## Uncharacterized protein (SSHG_00584) in Streptomyces albus

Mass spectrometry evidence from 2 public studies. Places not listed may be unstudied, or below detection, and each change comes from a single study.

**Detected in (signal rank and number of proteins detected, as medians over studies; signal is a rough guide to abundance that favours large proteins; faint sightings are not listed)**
- cultured cells	rank 270 of 1800 (2 studies, 69 to 480)

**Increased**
- 1 copy of CYP119 vs control strain without CYP119, in Streptomyces albus cultures grown in test tubes for 1 day: 1.8× (n=6)
- 3 copies of CYP119 vs control strain without CYP119, in Streptomyces albus cultures grown in test tubes for 1 day: 1.5× (n=6)